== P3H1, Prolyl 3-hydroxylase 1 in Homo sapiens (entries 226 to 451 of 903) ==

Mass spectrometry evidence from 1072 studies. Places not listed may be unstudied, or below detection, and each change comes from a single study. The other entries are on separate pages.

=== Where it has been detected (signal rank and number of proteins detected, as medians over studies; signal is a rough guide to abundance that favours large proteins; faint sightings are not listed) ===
- iPSC-derived midbrain progenitor cells: rank 1600 of 6700 (1 study)
- U251 cells: rank 1400 of 5400 (3 studies, 670 to 2100)
- U2OS cells: rank 1300 of 5000 (19 studies, middle half 1000 to 1700)
- metastatic pancreatic ductal adenocarcinoma tumor: rank 1600 of 7000 (1 study)
- LX-2 cells: rank 1600 of 7300 (2 studies, 1300 to 2000)
- THP-1 cells (Homo sapiens with Mycobacterium marinum): rank 1100 of 3100 (1 study)
- QH cells: rank 1200 of 3500 (1 study)
- ML-2 cells: rank 1500 of 5800 (1 study)
- Kasumi-1 cells: rank 1300 of 4500 (3 studies, 1300 to 2400)
- MO3.13 cells: rank 840 of 1800 (4 studies, 420 to 1100)
- HMEC-1 cells: rank 1100 of 3300 (1 study)
- LN-229 cells: rank 1100 of 2900 (1 study)
- metastatic tumor: rank 900 of 2100 (1 study)
- liver spheroids: rank 1500 of 5900 (1 study)
- NT2 cells: rank 1500 of 6100 (2 studies, 1400 to 1700)
- giant cell tumor of bone cells: rank 1700 of 7000 (1 study)
- MIA PaCa-2 cells: rank 1500 of 6100 (8 studies, middle half 1400 to 1700)
- NCI-H1650 cells: rank 1100 of 3300 (1 study)
- DAOY cells: rank 1500 of 5900 (2 studies, 1200 to 1800)
- SUM159PT cells: rank 1500 of 5600 (5 studies, 810 to 1900)
- Huh7 cells (Homo sapiens with Poliovirus): rank 840 of 1800 (1 study)
- ME-1 cells: rank 1500 of 5800 (1 study)
- VL-17A cells: rank 1600 of 6100 (1 study)
- outer annulus fibrosus: rank 780 of 1500 (1 study)
- trophoblast stem cells: rank 1500 of 5200 (2 studies, 1100 to 1800)
- LM3 cells: rank 1500 of 5300 (1 study)
- PSN1 cells: rank 1900 of 8900 (1 study)
- UPMM2 cells: rank 1100 of 3000 (1 study)
- head and neck squamous cell carcinoma tumor: rank 2000 of 9200 (1 study)
- HepG2 cells: rank 1600 of 5800 (21 studies, middle half 990 to 1900)
- NCI-H838 cells: rank 1100 of 3100 (1 study)
- SK-OV-3 cells: rank 1400 of 4800 (3 studies, 810 to 1500)
- HMC3 cells: rank 1900 of 8100 (2 studies, 1100 to 2600)
- UPMM3 cells: rank 1200 of 3200 (1 study)
- HEL92.1.7 cells: rank 1600 of 5800 (1 study)
- cerebral organoids: rank 1600 of 5700 (8 studies, middle half 930 to 2100)
- ECRF24 cells: rank 1200 of 3300 (1 study)
- chorionic villi: rank 820 of 1500 (1 study)
- induced pluripotent stem cells: rank 1800 of 7000 (20 studies, middle half 1400 to 2100)
- RPTEC/TERT1 cells: rank 1200 of 3300 (2 studies, 1200 to 1300)
- HCCLM3 cells: rank 1600 of 5800 (1 study)
- hepatic progenitor cells: rank 1200 of 3400 (1 study)
- Caki-1 cells: rank 1100 of 2800 (2 studies, 620 to 1600)
- Hep3B2.1-7 cells: rank 1700 of 6600 (1 study)
- HEK293 cells: rank 1700 of 6000 (44 studies, middle half 1400 to 2000)
- mammary epithelial and breast cancer cell lines: rank 1400 of 4300 (1 study)
- LM2 cells: rank 1900 of 7400 (1 study)
- pluripotent stem cells: rank 1600 of 5600 (1 study)
- T-REx-293 cells: rank 1800 of 7100 (2 studies, 950 to 2700)
- hepatocyte-like cells: rank 1200 of 3300 (1 study)
- SiHa cells (Homo sapiens with Human papillomavirus type 16): rank 1400 of 3900 (1 study)
- OVCAR-3 cells: rank 2000 of 8700 (2 studies, 920 to 3200)
- pancreatic tumor: rank 1600 of 5100 (4 studies, 1200 to 1700)
- iPSC-derived cardiomyocytes: rank 1700 of 6200 (5 studies, 680 to 3700)
- endothelial colony forming cells: rank 2000 of 8300 (1 study)
- U1 cells (Homo sapiens with Human immunodeficiency virus 1): rank 1800 of 6400 (1 study)
- H9 embryonic stem cells: rank 1500 of 4600 (1 study)
- PLB-985 cells: rank 1700 of 5900 (1 study)
- A431 cells: rank 2000 of 8000 (2 studies)
- 2102Ep cells: rank 1300 of 3200 (1 study)
- iPSC-derived retinal pigment epithelium: rank 2000 of 7600 (1 study)
- acute myeloid leukemia cells: rank 1500 of 4300 (1 study)
- NB1 cells: rank 2100 of 8300 (2 studies, 2000 to 2200)
- D283 Med cells: rank 2300 of 9600 (1 study)
- teratoma: rank 1300 of 3400 (1 study)
- embryonic stem cells: rank 1900 of 7100 (6 studies, 1000 to 3400)
- breast: rank 1800 of 5900 (3 studies, 1600 to 2300)
- MelJuSo cells: rank 1600 of 5000 (2 studies, 1400 to 1900)
- HLE-B3 cells: rank 1600 of 4600 (1 study)
- urothelial tumor cells: rank 1400 of 3700 (1 study)
- podocytes: rank 1200 of 2700 (2 studies, 1100 to 1300)
- WM-266-4 cells: rank 1200 of 2500 (1 study)
- HK-2 cells (Homo sapiens with Severe acute respiratory syndrome coronavirus 2): rank 1500 of 4300 (1 study)
- Huh7 cells (Homo sapiens with Zika virus): rank 990 of 1800 (1 study)
- triple-negative breast cancer cells: rank 1100 of 2300 (1 study)
- IGROV1 cells: rank 1700 of 5200 (1 study)
- HEK293T cells (Homo sapiens with Severe acute respiratory syndrome coronavirus 2): rank 1700 of 5200 (1 study)
- 92-1 cells: rank 1300 of 2900 (1 study)
- LN-18 cells: rank 1100 of 2300 (1 study)
- adipocytes: rank 1400 of 3700 (2 studies, 660 to 2200)
- Hs 766T cells: rank 1200 of 2400 (2 studies, 1100 to 1300)
- colon: rank 1800 of 5800 (2 studies, 710 to 3000)
- melanoma: rank 2100 of 7300 (3 studies, 1000 to 2100)
- Panc-1 cells: rank 2000 of 6600 (5 studies, 1200 to 2500)
- ovarian tumor: rank 2100 of 7300 (3 studies, 1200 to 2500)
- A673 cells: rank 1900 of 5900 (2 studies, 1500 to 2300)
- NCI-H23 cells: rank 1800 of 5400 (2 studies, 1500 to 2100)
- PL-21 cells: rank 1800 of 5700 (1 study)
- iPSC-derived midbrain dopaminergic neurons: rank 2000 of 6800 (2 studies, 1000 to 3000)
- neural progenitor cells: rank 2000 of 6500 (4 studies, 1400 to 3000)
- anterior lens capsule: rank 1800 of 5500 (1 study)
- Mast97 cells: rank 2300 of 8700 (1 study)
- OCI-AML2 cells: rank 1800 of 5200 (2 studies, 1700 to 1800)
- amniotic fluid cells: rank 1200 of 2200 (2 studies, 970 to 1300)
- EBC-1 cells: rank 1700 of 5000 (2 studies, 1100 to 2300)
- sonicate fluid: rank 1300 of 2700 (1 study)
- OKF6/TERT1 cells: rank 1600 of 4100 (1 study)
- ReN-derived astrocytes: rank 1200 of 2300 (1 study)
- HepAD38 cells: rank 1600 of 4400 (1 study)
- breast tumor: rank 1600 of 4100 (5 studies, 1300 to 1800)
- UT-7 cells: rank 1900 of 5900 (1 study)
- HEL cells: rank 1900 of 5500 (1 study)
- HEK293 Flp-In cells: rank 2300 of 8400 (1 study)
- GSC456 glioblastoma stem cells: rank 2100 of 7000 (1 study)
- neural stem cell spheroids: rank 1300 of 2600 (1 study)
- UMRC-2 cells: rank 1200 of 2400 (1 study)
- retinal pigment epithelium: rank 2100 of 7100 (1 study)
- MOLM-13 cells: rank 2200 of 7600 (2 studies, 2000 to 2400)
- HEK293T cells: rank 1900 of 5400 (43 studies, middle half 1500 to 2300)
- PNT1A cells: rank 1800 of 5300 (1 study)
- UM-UC-3 cells: rank 1600 of 4100 (2 studies, 1500 to 1700)
- mitral valve: rank 1400 of 3000 (1 study)
- CHME3 cells: rank 1600 of 3800 (1 study)
- SK-N-BE(2) cells: rank 2100 of 6600 (2 studies, 1600 to 2600)
- Flp-In 293 cells: rank 2300 of 7700 (1 study)
- hCMEC/D3 cells: rank 1900 of 5500 (2 studies, 1900 to 2000)
- dermal microvascular endothelial cells: rank 2100 of 6700 (2 studies, 2000 to 2300)
- ovarian carcinoma: rank 1700 of 4400 (1 study)
- OCI-AML5 cells: rank 2000 of 5900 (1 study)
- JHOC-5 cells: rank 2200 of 6900 (2 studies, 2000 to 2400)
- SH-SY5Y cells: rank 2300 of 7500 (11 studies, middle half 1700 to 2600)
- TT cells: rank 2400 of 8100 (1 study)
- decidua: rank 1200 of 1900 (1 study)
- DLD-1 cells: rank 2500 of 8900 (3 studies, 2500 to 4500)
- SW1710 cells: rank 1300 of 2500 (1 study)
- iPSC-derived neurons: rank 2200 of 6900 (5 studies, 1800 to 5300)
- Ewing sarcoma xenograft tumors (Homo sapiens with Mus musculus): rank 2000 of 5600 (1 study)
- iPSC-derived macrophages: rank 2000 of 5300 (3 studies, 1800 to 3600)
- oral squamous cell carcinoma: rank 1800 of 4600 (1 study)
- HK-2 cells: rank 1800 of 4600 (2 studies, 1000 to 2700)
- KG-1 cells: rank 2100 of 6000 (1 study)
- melanoma tumor: rank 1400 of 2700 (1 study)
- colon cancer cells: rank 2100 of 6100 (1 study)
- COR-L24 cells: rank 2500 of 8500 (1 study)
- skin: rank 1800 of 4100 (6 studies, 800 to 2600)
- aortic valve: rank 1700 of 3800 (1 study)
- NCI-H1568 cells: rank 2300 of 7200 (1 study)
- HUVEC-CS cells: rank 2100 of 5900 (1 study)
- THP-1 macrophages (Homo sapiens with Vaccinia virus): rank 2400 of 7200 (1 study)
- pancreatic stroma: rank 1300 of 2000 (1 study)
- induced neurons: rank 2300 of 6700 (4 studies, 1700 to 4200)
- KG-1a cells: rank 2200 of 6000 (1 study)
- Caco-2 cells: rank 2400 of 7100 (2 studies, 1700 to 3000)
- RKO cells: rank 2200 of 6100 (6 studies, 1900 to 2500)
- Patu-T cells: rank 1500 of 2800 (1 study)
- intrahepatic cholangiocarcinoma cell lines: rank 1500 of 2700 (1 study)
- placental villi (Homo sapiens with Zika virus): rank 1600 of 3200 (1 study)
- pancreatic neuroendocrine neoplasm: rank 2400 of 7000 (1 study)
- OCI-AML3 cells: rank 1900 of 4300 (3 studies, 1600 to 2600)
- H226 cells: rank 1600 of 3100 (1 study)
- Caki-2 cells: rank 1600 of 3300 (1 study)
- RS4;11 cells: rank 2200 of 5800 (1 study)
- SU.86.86 cells: rank 2600 of 7900 (1 study)
- Expi293F cells: rank 1700 of 3400 (1 study)
- jejunal enteroids: rank 2400 of 6700 (1 study)
- amnion: rank 1300 of 2100 (1 study)
- Huh7 xenograft tumor (Homo sapiens with Mus musculus): rank 1900 of 4400 (1 study)
- HAP1 cells: rank 2400 of 7100 (11 studies, middle half 2000 to 2900)
- SKM-1 cells: rank 2300 of 6000 (1 study)
- bone marrow leukemic blasts: rank 1400 of 2200 (1 study)
- enteroids: rank 2300 of 6300 (1 study)
- K562 cells: rank 2300 of 6100 (21 studies, middle half 1600 to 2700)
- VM-Cub-1 cells: rank 1400 of 2400 (1 study)
- T-ALL cells: rank 2500 of 7500 (1 study)
- NB4 cells: rank 2300 of 6000 (1 study)
- Burkitt lymphoma tumor: rank 2100 of 4900 (1 study)
- HSC-6 cells: rank 1700 of 3200 (1 study)
- epithelial cells: rank 1600 of 2900 (1 study)
- Huh1 cells: rank 2300 of 5900 (2 studies, 1800 to 2800)
- PANC-1 and stellate cell co-culture: rank 1400 of 2200 (1 study)
- placental villi: rank 1700 of 3200 (1 study)
- H460 cells: rank 2100 of 4800 (2 studies, 1800 to 2300)
- thoracic aorta: rank 2500 of 6800 (1 study)
- AML blasts: rank 2300 of 5800 (2 studies, 2000 to 2600)
- peripheral blood leukemia cells: rank 2200 of 5600 (3 studies, 2100 to 2400)
- cardiac microtissue: rank 1700 of 3300 (1 study)
- bile duct: rank 2000 of 4600 (1 study)
- MEG-01 cells: rank 2600 of 7300 (2 studies, 2300 to 2900)
- OVSAHO cells: rank 2100 of 5000 (1 study)
- epidermis of skin equivalent: rank 1800 of 3700 (1 study)
- monocytes: rank 1600 of 2800 (1 study)
- BT-20 cells: rank 2700 of 8100 (1 study)
- EGI-1 cells: rank 2300 of 5800 (1 study)
- lymphoma cell lines: rank 2900 of 9100 (1 study)
- HCT-15 cells: rank 2300 of 5900 (2 studies, 1200 to 3400)
- skull: rank 2000 of 4200 (2 studies, 1300 to 2700)
- iPSC-derived neural cells: rank 2800 of 8300 (1 study)
- testis: rank 2300 of 5700 (1 study)
- RT-112 cells: rank 1600 of 2600 (2 studies, 1300 to 1800)
- peripheral blood AML blasts: rank 2300 of 5500 (1 study)
- SK-HEP-1 cells: rank 1900 of 3600 (1 study)
- temporal artery: rank 2000 of 4200 (1 study)
- tumor: rank 2500 of 6200 (1 study)
- adrenal gland: rank 2500 of 6300 (3 studies, 1800 to 3000)
- A549 cells (Homo sapiens with Influenza A virus): rank 2600 of 7100 (4 studies, 1200 to 2900)
- monocyte-derived macrophages: rank 2400 of 5800 (5 studies, 910 to 2600)
- Ishikawa cells: rank 2300 of 5400 (2 studies, 2000 to 2600)
- CHLA-266 cells: rank 1600 of 2700 (1 study)
- KM12 cells: rank 2000 of 4300 (1 study)
- lung: rank 2400 of 5800 (5 studies, 1600 to 3800)
- LS180 cells: rank 3300 of 11000 (1 study)
- KBM-7 cells: rank 2700 of 7500 (1 study)
- QBI-293 cells: rank 2600 of 7000 (1 study)
- NCI-H2030 cells: rank 2400 of 5600 (2 studies, 1700 to 3000)
- stem cell-derived cerebral organoids: rank 2400 of 5600 (1 study)
- pancreatic β-like cell spheroids: rank 1500 of 2400 (1 study)
- EOL-1 cells: rank 2400 of 5900 (1 study)
- cultured cancer cells: rank 2900 of 8300 (1 study)
- 22Rv1 cells: rank 2500 of 5900 (2 studies, 1300 to 3600)
- iPS cells: rank 1900 of 3400 (5 studies, 1200 to 2500)
- anus: rank 1600 of 2600 (1 study)
- blood platelets: rank 2000 of 3700 (2 studies, 1700 to 2200)
- urothelial tumoroids: rank 2000 of 3800 (1 study)
- H1299 cells: rank 2800 of 7300 (3 studies, 1800 to 3200)
- pancreatic cancer cells: rank 2600 of 6300 (3 studies, 550 to 2800)
- CD34+ hematopoietic stem/progenitor cells: rank 2700 of 7000 (1 study)
- A549 cells (Homo sapiens with Influenza B virus): rank 2400 of 5300 (1 study)
- BeWo b30 cells: rank 2100 of 4000 (1 study)
- microglia: rank 2800 of 7200 (1 study)
- AML cells: rank 2500 of 5800 (4 studies, 2100 to 2500)
- differentiated neurons: rank 1900 of 3200 (1 study)
- Merkel cell carcinoma xenograft tumor (Homo sapiens with Mus musculus): rank 3400 of 11000 (1 study)
- monocytes (Homo sapiens with Zika virus): rank 1800 of 2800 (1 study)
- occipital artery: rank 2100 of 4200 (1 study)
- neuroblastoma cells: rank 2000 of 3800 (1 study)
- leukemic stem/progenitor cells: rank 2900 of 7800 (1 study)